Clostridioides difficile icd (Isocitrate dehydrogenase NAD-dependent)

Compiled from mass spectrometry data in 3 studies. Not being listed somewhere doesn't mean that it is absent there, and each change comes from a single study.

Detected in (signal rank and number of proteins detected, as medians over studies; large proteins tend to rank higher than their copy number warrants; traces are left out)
  cultured cells (Clostridioides difficile with Agathobacter rectalis)	no. 780 of 1700 (1 study)
  cultured cells	no. 810 of 1700 (2 studies, 780 to 850)

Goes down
  spores of Clostridioides difficile 630 vs vegetative cells of Clostridioides difficile 630 grown in culture | spores vs vegetative cells | 7-fold (n=3)